**soap-1, Sorting Of Apical Proteins, Caenorhabditis elegans [O01485]**

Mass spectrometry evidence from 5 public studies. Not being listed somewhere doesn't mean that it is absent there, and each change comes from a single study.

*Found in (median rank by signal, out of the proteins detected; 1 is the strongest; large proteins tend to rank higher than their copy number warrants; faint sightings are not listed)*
- young adult	rank 2100 of 5200 (2 studies, 1700 to 2500)
- whole animal	rank 2800 of 4300 (1 study)

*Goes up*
- whole Caenorhabditis elegans worms | ufd-3 mutant vs wild type | 3.3× (n=3)

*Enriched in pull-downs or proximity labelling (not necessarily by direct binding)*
- antiserum co-immunoprecipitations from lysate of mixed-stage Caenorhabditis elegans worms | Sip1 pull-down vs pre-immune serum control, at 20 °C | quantified only in Sip1 20 °C (n=3)